Proteome of untreated mouse hypothalamic CLU177 cells overexpressing the leptin receptor LepRb (1 to 411 of 4119)

CLU177 (mHypoA-2/12) is an immortalized mouse hypothalamic neuronal cell line. These cells were engineered to overexpress the long-form leptin receptor LepRb, through which leptin activates JAK2–STAT3 signalling. They were sorted for high receptor expression and briefly serum-starved before harvest without leptin. Whole-cell protein was digested and measured by label-free mass spectrometry.

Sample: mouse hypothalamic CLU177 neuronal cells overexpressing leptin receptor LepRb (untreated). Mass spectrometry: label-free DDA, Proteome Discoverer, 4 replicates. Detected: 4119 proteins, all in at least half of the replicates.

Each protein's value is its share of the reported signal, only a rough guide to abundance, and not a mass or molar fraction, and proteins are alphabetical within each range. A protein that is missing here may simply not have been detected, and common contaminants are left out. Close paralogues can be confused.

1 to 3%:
gene,accession,protein
Eef1a1,P10126,Elongation factor 1-alpha 1
Eef2,P58252,Elongation factor 2
Flna,Q8BTM8,Filamin-A
Gapdh,P16858,Glyceraldehyde-3-phosphate dehydrogenase
H4c1,P62806,Histone H4
Hsp90ab1,P11499,Heat shock protein HSP 90-beta
Hspa8,P63017,Heat shock cognate 71 kDa protein
Myh9,Q8VDD5,Myosin-9
Pkm,P52480,Pyruvate kinase PKM
Vim,P20152,Vimentin

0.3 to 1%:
gene,accession,protein_name
Anxa1,P10107,Annexin A1
Anxa2,P07356,Annexin A2
Atp5f1a,Q03265,"ATP synthase F(1) complex subunit alpha, mitochondrial"
Atp5f1b,P56480,"ATP synthase F(1) complex catalytic subunit beta, mitochondrial"
Calr,P14211,Calreticulin
Cse1l,Q9ERK4,Exportin-2
Eef1g,Q9D8N0,Elongation factor 1-gamma
Eno1,P17182,Alpha-enolase
Flnb,Q80X90,Filamin-B
H2bc18,Q64525,Histone H2B type 2-B
Hnrnpa2b1,O88569,Heterogeneous nuclear ribonucleoproteins A2/B1
Hnrnpk,P61979,Heterogeneous nuclear ribonucleoprotein K
Hsp90aa1,P07901,Heat shock protein HSP 90-alpha
Hsp90b1,P08113,Endoplasmin
Hspa5,P20029,Endoplasmic reticulum chaperone BiP
Hspa9,P38647,"Stress-70 protein, mitochondrial"
Hspd1,P63038,"60 kDa heat shock protein, mitochondrial"
Lmna,P48678,Prelamin-A/C
Msn,P26041,Moesin
Ncl,P09405,Nucleolin
Npm1,Q61937,Nucleophosmin
Pdia3,P27773,Protein disulfide-isomerase A3
Pgk1,P09411,Phosphoglycerate kinase 1
Plec,Q9QXS1,Plectin
Prdx1,P35700,Peroxiredoxin-1
Rps3,P62908,Small ribosomal subunit protein uS3
Rps4x,P62702,Small ribosomal subunit protein eS4
S100a6,P14069,Protein S100-A6
Serpinh1,P19324,Serpin H1
Tln1,P26039,Talin-1
Vcl,Q64727,Vinculin
Vcp,Q01853,Transitional endoplasmic reticulum ATPase

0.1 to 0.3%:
gene,accession,name
Aars1,Q8BGQ7,"Alanine--tRNA ligase, cytoplasmic"
Aco2,Q99KI0,"Aconitate hydratase, mitochondrial"
Actn1,Q7TPR4,Alpha-actinin-1
Actn4,P57780,Alpha-actinin-4
Ahcy,P50247,Adenosylhomocysteinase
Ahsa1,Q8BK64,Activator of 90 kDa heat shock protein ATPase homolog 1
Aldoa,P05064,Fructose-bisphosphate aldolase A
Anxa3,O35639,Annexin A3
Anxa5,P48036,Annexin A5
Anxa6,P14824,Annexin A6
Arhgdia,Q99PT1,Rho GDP-dissociation inhibitor 1
Asns,Q61024,Asparagine synthetase [glutamine-hydrolyzing]
Atic,Q9CWJ9,Bifunctional purine biosynthesis protein ATIC
Canx,P35564,Calnexin
Cap1,P40124,Adenylyl cyclase-associated protein 1
Cavin1,O54724,Caveolae-associated protein 1
Cct2,P80314,T-complex protein 1 subunit beta
Cct3,P80318,T-complex protein 1 subunit gamma
Cct4,P80315,T-complex protein 1 subunit delta
Cct5,P80316,T-complex protein 1 subunit epsilon
Cct6a,P80317,T-complex protein 1 subunit zeta
Cct7,P80313,T-complex protein 1 subunit eta
Cct8,P42932,T-complex protein 1 subunit theta
Cfl1,P18760,Cofilin-1
Ckap4,Q8BMK4,Cytoskeleton-associated protein 4
Clic1,Q9Z1Q5,Chloride intracellular channel protein 1
Cltc,Q68FD5,Clathrin heavy chain 1
Cnn3,Q9DAW9,Calponin-3
Cs,Q9CZU6,"Citrate synthase, mitochondrial"
Dctn4,Q8CBY8,Dynactin subunit 4
Ddx21,Q9JIK5,Nucleolar RNA helicase 2
Ddx3x,Q62167,ATP-dependent RNA helicase DDX3X
Ddx5,Q61656,Probable ATP-dependent RNA helicase DDX5
Dhx9,O70133,ATP-dependent RNA helicase A
Dstn,Q9R0P5,Destrin
Dync1h1,Q9JHU4,Cytoplasmic dynein 1 heavy chain 1
Eef1d,P57776,Elongation factor 1-delta
Eif3a,P23116,Eukaryotic translation initiation factor 3 subunit A
Eif4a1,P60843,Eukaryotic initiation factor 4A-I
Eif4g1,Q6NZJ6,Eukaryotic translation initiation factor 4 gamma 1
Eif5a,P63242,Eukaryotic translation initiation factor 5A-1
Fasn,P19096,Fatty acid synthase
Flnc,Q8VHX6,Filamin-C
Fn1,P11276,Fibronectin
Fscn1,Q61553,Fascin
Got2,P05202,"Aspartate aminotransferase, mitochondrial"
Gsn,P13020,Gelsolin
H1-5,P43276,Histone H1.5
Hdlbp,Q8VDJ3,Vigilin
Hmgb1,P63158,High mobility group protein B1
Hmgb2,P30681,High mobility group protein B2
Hnrnpa1,P49312,Heterogeneous nuclear ribonucleoprotein A1
Hnrnpa3,Q8BG05,Heterogeneous nuclear ribonucleoprotein A3
Hnrnpab,Q99020,Heterogeneous nuclear ribonucleoprotein A/B
Hnrnpl,Q8R081,Heterogeneous nuclear ribonucleoprotein L
Hnrnpm,Q9D0E1,Heterogeneous nuclear ribonucleoprotein M
Hnrnpu,Q8VEK3,Heterogeneous nuclear ribonucleoprotein U
Hspa4,Q61316,Heat shock 70 kDa protein 4
Hsph1,Q61699,Heat shock protein 105 kDa
Iqgap1,Q9JKF1,Ras GTPase-activating-like protein IQGAP1
Itgb1,P09055,Integrin beta-1
Kars1,Q99MN1,Lysine--tRNA ligase
Kpnb1,P70168,Importin subunit beta-1
Ldha,P06151,L-lactate dehydrogenase A chain
Lmnb1,P14733,Lamin-B1
Lrp1,Q91ZX7,Prolow-density lipoprotein receptor-related protein 1
Mcm4,P49717,DNA replication licensing factor MCM4
Mdh2,P08249,"Malate dehydrogenase, mitochondrial"
Mthfd1,Q922D8,"C-1-tetrahydrofolate synthase, cytoplasmic"
Mybbp1a,Q7TPV4,Myb-binding protein 1A
Myh10,Q61879,Myosin-10
Nars1,Q8BP47,"Asparagine--tRNA ligase, cytoplasmic"
Nes,Q6P5H2,Nestin
Nme2,Q01768,Nucleoside diphosphate kinase B
Nudc,O35685,Nuclear migration protein nudC
Numa1,E9Q7G0,Nuclear mitotic apparatus protein 1
P4hb,P09103,Protein disulfide-isomerase
Pa2g4,P50580,Proliferation-associated protein 2G4
Pabpc1,P29341,Polyadenylate-binding protein 1
Pcbp1,P60335,Poly(rC)-binding protein 1
Pcna,P17918,Proliferating cell nuclear antigen
Pdcd6ip,Q9WU78,Programmed cell death 6-interacting protein
Pdia4,P08003,Protein disulfide-isomerase A4
Pdia6,Q922R8,Protein disulfide-isomerase A6
Pfn1,P62962,Profilin-1
Pgam1,Q9DBJ1,Phosphoglycerate mutase 1
Pgd,Q9DCD0,"6-phosphogluconate dehydrogenase, decarboxylating"
Phgdh,Q61753,D-3-phosphoglycerate dehydrogenase
Pls3,Q99K51,Plastin-3
Ppia,P17742,Peptidyl-prolyl cis-trans isomerase A
Ppib,P24369,Peptidyl-prolyl cis-trans isomerase B
Ppp1r12a,Q9DBR7,Protein phosphatase 1 regulatory subunit 12A
Ppp2r1a,Q76MZ3,Serine/threonine-protein phosphatase 2A 65 kDa regulatory subunit A alpha isoform
Prdx6,O08709,Peroxiredoxin-6
Psat1,Q99K85,Phosphoserine aminotransferase
Psmd2,Q8VDM4,26S proteasome non-ATPase regulatory subunit 2
Ptma,P26350,Prothymosin alpha
Rab18,P35293,Ras-related protein Rab-18
Rack1,P68040,Small ribosomal subunit protein RACK1
Ran,P62827,GTP-binding nuclear protein Ran
Rock2,P70336,Rho-associated protein kinase 2
Rpl10a,P53026,Large ribosomal subunit protein uL1
Rpl11,Q9CXW4,Large ribosomal subunit protein uL5
Rpl12,P35979,Large ribosomal subunit protein uL11
Rpl13,P47963,Large ribosomal subunit protein eL13
Rpl13a,P19253,Large ribosomal subunit protein uL13
Rpl14,Q9CR57,Large ribosomal subunit protein eL14
Rpl15,Q9CZM2,Large ribosomal subunit protein eL15
Rpl17,Q9CPR4,Large ribosomal subunit protein uL22
Rpl18,P35980,Large ribosomal subunit protein eL18
Rpl23,P62830,Large ribosomal subunit protein uL14
Rpl23a,P62751,Large ribosomal subunit protein uL23
Rpl26,P61255,Large ribosomal subunit protein uL24
Rpl27,P61358,Large ribosomal subunit protein eL27
Rpl27a,P14115,Large ribosomal subunit protein uL15
Rpl3,P27659,Large ribosomal subunit protein uL3
Rpl31,P62900,Large ribosomal subunit protein eL31
Rpl4,Q9D8E6,Large ribosomal subunit protein uL4
Rpl5,P47962,Large ribosomal subunit protein uL18
Rpl6,P47911,Large ribosomal subunit protein eL6
Rpl7,P14148,Large ribosomal subunit protein uL30
Rpl7a,P12970,Large ribosomal subunit protein eL8
Rpl8,P62918,Large ribosomal subunit protein uL2
Rplp0,P14869,Large ribosomal subunit protein uL10
Rps10,P63325,Small ribosomal subunit protein eS10
Rps11,P62281,Small ribosomal subunit protein uS17
Rps13,P62301,Small ribosomal subunit protein uS15
Rps14,P62264,Small ribosomal subunit protein uS11
Rps16,P14131,Small ribosomal subunit protein uS9
Rps17,P63276,Small ribosomal subunit protein eS17
Rps18,P62270,Small ribosomal subunit protein uS13
Rps19,Q9CZX8,Small ribosomal subunit protein eS19
Rps2,P25444,Small ribosomal subunit protein uS5
Rps20,P60867,Small ribosomal subunit protein uS10
Rps25,P62852,Small ribosomal subunit protein eS25
Rps3a,P97351,Small ribosomal subunit protein eS1
Rps5,P97461,Small ribosomal subunit protein uS7
Rps6,P62754,Small ribosomal subunit protein eS6
Rps7,P62082,Small ribosomal subunit protein eS7
Rps8,P62242,Small ribosomal subunit protein eS8
Rps9,Q6ZWN5,Small ribosomal subunit protein uS4
Rpsa,P14206,Small ribosomal subunit protein uS2
Rtn4,Q99P72,Reticulon-4
Serbp1,Q9CY58,SERPINE1 mRNA-binding protein 1
Serpinb6,Q60854,Serpin B6
Set,Q9EQU5,Protein SET
Sfpq,Q8VIJ6,"Splicing factor, proline- and glutamine-rich"
Shmt2,Q9CZN7,"Serine hydroxymethyltransferase, mitochondrial"
Slc25a3,Q8VEM8,Solute carrier family 25 member 3
Slc25a5,P51881,ADP/ATP translocase 2
Snd1,Q78PY7,Staphylococcal nuclease domain-containing protein 1
Sptan1,P16546,"Spectrin alpha chain, non-erythrocytic 1"
Sptbn1,Q62261,"Spectrin beta chain, non-erythrocytic 1"
Stip1,Q60864,Stress-induced-phosphoprotein 1
Syncrip,Q7TMK9,Heterogeneous nuclear ribonucleoprotein Q
Tagln,P37804,Transgelin
Tagln2,Q9WVA4,Transgelin-2
Tcp1,P11983,T-complex protein 1 subunit alpha
Tkt,P40142,Transketolase
Tpi1,P17751,Triosephosphate isomerase
Tpm1,P58771,Tropomyosin alpha-1 chain
Tpm4,Q6IRU2,Tropomyosin alpha-4 chain
Tubb5,P99024,Tubulin beta-5 chain
Tubb6,Q922F4,Tubulin beta-6 chain
Uba1,Q02053,Ubiquitin-like modifier-activating enzyme 1
Vars1,Q9Z1Q9,Valine--tRNA ligase
Wdr1,O88342,WD repeat-containing protein 1
Ywhae,P62259,14-3-3 protein epsilon
Ywhaz,P63101,14-3-3 protein zeta/delta

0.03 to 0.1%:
gene_name,protein_id,name
Abcf2,Q99LE6,ATP-binding cassette sub-family F member 2
Acly,Q91V92,ATP-citrate synthase
Actb,P60710,"Actin, cytoplasmic 1"
Actg1,P63260,"Actin, cytoplasmic 2"
Actl6a,Q9Z2N8,Actin-like protein 6A
Actr3,Q99JY9,Actin-related protein 3
Akap12,Q9WTQ5,A-kinase anchor protein 12
Akr1b1,P45376,Aldo-keto reductase family 1 member B1
Atl3,Q91YH5,Atlastin-3
Atp1a1,Q8VDN2,Sodium/potassium-transporting ATPase subunit alpha-1
Atp2a2,O55143,Sarcoplasmic/endoplasmic reticulum calcium ATPase 2
Btf3,Q64152,Transcription factor BTF3
Cacybp,Q9CXW3,Calcyclin-binding protein
Cad,B2RQC6,Multifunctional protein CAD
Calm2,P0DP27,Calmodulin-2
Calu,O35887,Calumenin
Cand1,Q6ZQ38,Cullin-associated NEDD8-dissociated protein 1
Capn2,O08529,Calpain-2 catalytic subunit
Capns1,O88456,Calpain small subunit 1
Caprin1,Q60865,Caprin-1
Capzb,P47757,F-actin-capping protein subunit beta
Cavin2,Q63918,Caveolae-associated protein 2
Cd44,P15379,CD44 antigen
Cdc42,P60766,Cell division control protein 42 homolog
Cdk1,P11440,Cyclin-dependent kinase 1
Ckap5,A2AGT5,Cytoskeleton-associated protein 5
Clip2,Q9Z0H8,CAP-Gly domain-containing linker protein 2
Cndp2,Q9D1A2,Cytosolic non-specific dipeptidase
Cnn2,Q08093,Calponin-2
Col1a1,P11087,Collagen alpha-1(I) chain
Col1a2,Q01149,Collagen alpha-2(I) chain
Copg1,Q9QZE5,Coatomer subunit gamma-1
Ctnna1,P26231,Catenin alpha-1
Ctnnd1,P30999,Catenin delta-1
Ctps1,P70698,CTP synthase 1
Cyb5r3,Q9DCN2,NADH-cytochrome b5 reductase 3
Dars1,Q922B2,"Aspartate--tRNA ligase, cytoplasmic"
Dctn1,O08788,Dynactin subunit 1
Ddb1,Q3U1J4,DNA damage-binding protein 1
Ddx1,Q91VR5,ATP-dependent RNA helicase DDX1
Ddx17,Q501J6,Probable ATP-dependent RNA helicase DDX17
Ddx6,P54823,Probable ATP-dependent RNA helicase DDX6
Dhx15,O35286,ATP-dependent RNA helicase DHX15
Dnaja2,Q9QYJ0,DnaJ homolog subfamily A member 2
Dnmt1,P13864,DNA (cytosine-5)-methyltransferase 1
Dpysl2,O08553,Dihydropyrimidinase-related protein 2
Dpysl3,Q62188,Dihydropyrimidinase-related protein 3
Eef1b,O70251,Elongation factor 1-beta
Eftud2,O08810,116 kDa U5 small nuclear ribonucleoprotein component
Ehd1,Q9WVK4,EH domain-containing protein 1
Eif2s1,Q6ZWX6,Eukaryotic translation initiation factor 2 subunit 1
Eif2s2,Q99L45,Eukaryotic translation initiation factor 2 subunit 2
Eif2s3x,Q9Z0N1,"Eukaryotic translation initiation factor 2 subunit 3, X-linked"
Eif3b,Q8JZQ9,Eukaryotic translation initiation factor 3 subunit B
Eif3c,Q8R1B4,Eukaryotic translation initiation factor 3 subunit C
Eif3e,P60229,Eukaryotic translation initiation factor 3 subunit E
Eif3l,Q8QZY1,Eukaryotic translation initiation factor 3 subunit L
Eif4b,Q8BGD9,Eukaryotic translation initiation factor 4B
Elavl1,P70372,ELAV-like protein 1
Epb41l2,O70318,Band 4.1-like protein 2
Eprs1,Q8CGC7,Bifunctional glutamate/proline--tRNA ligase
Etf1,Q8BWY3,Eukaryotic peptide chain release factor subunit 1
Fkbp4,P30416,Peptidyl-prolyl cis-trans isomerase FKBP4
Fus,P56959,RNA-binding protein FUS
G3bp1,P97855,Ras GTPase-activating protein-binding protein 1
Ganab,Q8BHN3,Neutral alpha-glucosidase AB
Gars1,Q9CZD3,Glycine--tRNA ligase
Gart,Q64737,Trifunctional purine biosynthetic protein adenosine-3
Gcn1,E9PVA8,Stalled ribosome sensor GCN1
Gdi2,Q61598,Rab GDP dissociation inhibitor beta
Gmps,Q3THK7,GMP synthase [glutamine-hydrolyzing]
Gpi,P06745,Glucose-6-phosphate isomerase
Gspt1,Q8R050,Eukaryotic peptide chain release factor GTP-binding subunit ERF3A
Gstp1,P19157,Glutathione S-transferase P 1
H1-4,P43274,Histone H1.4
H2az2,Q3THW5,Histone H2A.V
H3c2,P84228,Histone H3.2
Hnrnpc,Q9Z204,Heterogeneous nuclear ribonucleoproteins C1/C2
Hnrnpf,Q9Z2X1,Heterogeneous nuclear ribonucleoprotein F
Hspb1,P14602,Heat shock protein beta-1
humanGLP1R_EGFP_fusion,humanGLP1R_EGFP_fusion,"Human GLP1R fused via 18-aa linker (464-481: EFCSRRYRGPGIHRPVAT) to EGFP (482-719, F64L/S65T variant, initiator Met omitted)"
Hyou1,Q9JKR6,Hypoxia up-regulated protein 1
Iars1,Q8BU30,"Isoleucine--tRNA ligase, cytoplasmic"
Idh3a,Q9D6R2,"Isocitrate dehydrogenase [NAD] subunit alpha, mitochondrial"
Immt,Q8CAQ8,MICOS complex subunit Mic60
Impdh2,P24547,Inosine-5'-monophosphate dehydrogenase 2
Ipo5,Q8BKC5,Importin-5
Khdrbs1,Q60749,"KH domain-containing, RNA-binding, signal transduction-associated protein 1"
Khsrp,Q3U0V1,Far upstream element-binding protein 2
Kif5b,Q61768,Kinesin-1 heavy chain
Kpna2,P52293,Importin subunit alpha-1
Lap3,Q9CPY7,Cytosol aminopeptidase
Lars1,Q8BMJ2,"Leucine--tRNA ligase, cytoplasmic"
Lrpprc,Q6PB66,"Leucine-rich PPR motif-containing protein, mitochondrial"
Lrrc59,Q922Q8,Leucine-rich repeat-containing protein 59
Maged1,Q9QYH6,Melanoma-associated antigen D1
Map4,P27546,Microtubule-associated protein 4
Mapre1,Q61166,Microtubule-associated protein RP/EB family member 1
Mars1,Q68FL6,"Methionine--tRNA ligase, cytoplasmic"
Matr3,Q8K310,Matrin-3
Mcm2,P97310,DNA replication licensing factor MCM2
Mcm3,P25206,DNA replication licensing factor MCM3
Mcm5,P49718,DNA replication licensing factor MCM5
Mcm6,P97311,DNA replication licensing factor MCM6
Mcm7,Q61881,DNA replication licensing factor MCM7
Mrtfb,P59759,Myocardin-related transcription factor B
Myl12b,Q3THE2,Myosin regulatory light chain 12B
Myo1c,Q9WTI7,Unconventional myosin-Ic
Myof,Q69ZN7,Myoferlin
Naca,P70670,"Nascent polypeptide-associated complex subunit alpha, muscle-specific form"
Nap1l1,P28656,Nucleosome assembly protein 1-like 1
Nasp,Q99MD9,Nuclear autoantigenic sperm protein
Nedd4,P46935,E3 ubiquitin-protein ligase NEDD4
Niban2,Q8R1F1,Protein Niban 2
Nme1,P15532,Nucleoside diphosphate kinase A
Nono,Q99K48,Non-POU domain-containing octamer-binding protein
Nop56,Q9D6Z1,Nucleolar protein 56
Nup85,Q8R480,Nuclear pore complex protein Nup85
Paics,Q9DCL9,Bifunctional phosphoribosylaminoimidazole carboxylase/phosphoribosylaminoimidazole succinocarboxamide synthetase
Pcbp2,Q61990,Poly(rC)-binding protein 2
Pdlim5,Q8CI51,PDZ and LIM domain protein 5
Phb1,P67778,Prohibitin 1
Phb2,O35129,Prohibitin-2
Ppa1,Q9D819,Inorganic pyrophosphatase
Ppfibp1,Q8C8U0,Liprin-beta-1
Ppid,Q9CR16,Peptidyl-prolyl cis-trans isomerase D
Prdx2,Q61171,Peroxiredoxin-2
Prep,Q9QUR6,Prolyl endopeptidase
Prpf8,Q99PV0,Pre-mRNA-processing-splicing factor 8
Psma1,Q9R1P4,Proteasome subunit alpha type-1
Psma7,Q9Z2U0,Proteasome subunit alpha type-7
Psmc1,P62192,26S proteasome regulatory subunit 4
Psmc2,P46471,26S proteasome regulatory subunit 7
Psmc3,O88685,26S proteasome regulatory subunit 6A
Psmc6,P62334,26S proteasome regulatory subunit 10B
Psmd11,Q8BG32,26S proteasome non-ATPase regulatory subunit 11
Psmd13,Q9WVJ2,26S proteasome non-ATPase regulatory subunit 13
Ptbp1,P17225,Polypyrimidine tract-binding protein 1
Ptges3,Q9R0Q7,Prostaglandin E synthase 3
Rab7a,P51150,Ras-related protein Rab-7a
Ranbp1,P34022,Ran-specific GTPase-activating protein
Ranbp2,Q9ERU9,E3 SUMO-protein ligase RanBP2
Rangap1,P46061,Ran GTPase-activating protein 1
Rars1,Q9D0I9,"Arginine--tRNA ligase, cytoplasmic"
Rbmxl1,Q91VM5,"RNA binding motif protein, X-linked-like-1"
Rpl10,Q6ZWV3,Large ribosomal subunit protein uL16
Rpl18a,P62717,Large ribosomal subunit protein eL20
Rpl19,P84099,Large ribosomal subunit protein eL19
Rpl21,O09167,Large ribosomal subunit protein eL21
Rpl22,P67984,Large ribosomal subunit protein eL22
Rpl24,Q8BP67,Large ribosomal subunit protein eL24
Rpl28,P41105,Large ribosomal subunit protein eL28
Rpl30,P62889,Large ribosomal subunit protein eL30
Rpl32,P62911,Large ribosomal subunit protein eL32
Rpl34,Q9D1R9,Large ribosomal subunit protein eL34
Rpl35,Q6ZWV7,Large ribosomal subunit protein uL29
Rpl9,P51410,Large ribosomal subunit protein uL6
Rplp2,P99027,Large ribosomal subunit protein P2
Rpn1,Q91YQ5,Dolichyl-diphosphooligosaccharide--protein glycosyltransferase subunit 1
Rps15,P62843,Small ribosomal subunit protein uS19
Rps15a,P62245,Small ribosomal subunit protein uS8
Rps23,P62267,Small ribosomal subunit protein uS12
Rps26,P62855,Small ribosomal subunit protein eS26
Rrbp1,Q99PL5,Ribosome-binding protein 1
Rtcb,Q99LF4,RNA-splicing ligase RtcB homolog
Septin11,Q8C1B7,Septin-11
Septin2,P42208,Septin-2
Septin7,O55131,Septin-7
Sf3b1,Q99NB9,Splicing factor 3B subunit 1
Slc25a4,P48962,ADP/ATP translocase 1
Snrnp200,Q6P4T2,U5 small nuclear ribonucleoprotein 200 kDa helicase
Srrm2,Q8BTI8,Serine/arginine repetitive matrix protein 2
Srsf1,Q6PDM2,Serine/arginine-rich splicing factor 1
Srsf2,Q62093,Serine/arginine-rich splicing factor 2
Srsf3,P84104,Serine/arginine-rich splicing factor 3
Ssb,P32067,Lupus La protein homolog
St13,Q99L47,Hsc70-interacting protein
Tardbp,Q921F2,TAR DNA-binding protein 43
Tars1,Q9D0R2,"Threonine--tRNA ligase 1, cytoplasmic"
Tfrc,Q62351,Transferrin receptor protein 1
Tgm2,P21981,Protein-glutamine gamma-glutamyltransferase 2
Tpp2,Q64514,Tripeptidyl-peptidase 2
Tpr,F6ZDS4,Nucleoprotein TPR
Tpt1,P63028,Translationally-controlled tumor protein
Trim28,Q62318,Transcription intermediary factor 1-beta
Txnl1,Q8CDN6,Thioredoxin-like protein 1
Ube2n,P61089,Ubiquitin-conjugating enzyme E2 N
Ugdh,O70475,UDP-glucose 6-dehydrogenase
Umps,P13439,Uridine 5'-monophosphate synthase
Upf1,Q9EPU0,Regulator of nonsense transcripts 1
Usp14,Q9JMA1,Ubiquitin carboxyl-terminal hydrolase 14
Vdac1,Q60932,Non-selective voltage-gated ion channel VDAC1
Vdac2,Q60930,Non-selective voltage-gated ion channel VDAC2
Yars1,Q91WQ3,"Tyrosine--tRNA ligase, cytoplasmic"
Ybx1,P62960,Y-box-binding protein 1
Ywhab,Q9CQV8,14-3-3 protein beta/alpha
Ywhag,P61982,14-3-3 protein gamma
Ywhah,P68510,14-3-3 protein eta
Ywhaq,P68254,14-3-3 protein theta
Zyx,Q62523,Zyxin

Cytoskeletal proteins are prominent at the top of the list: vimentin, filamin A, non-muscle myosin-9, plectin and filamin B. Translation factors, glycolytic enzymes and chaperones are interspersed with them, as expected for a proliferating cultured line. The neural adhesion molecule NCAM1 is detected but at a low level, so the line's neuronal character is not obvious from its most abundant proteins.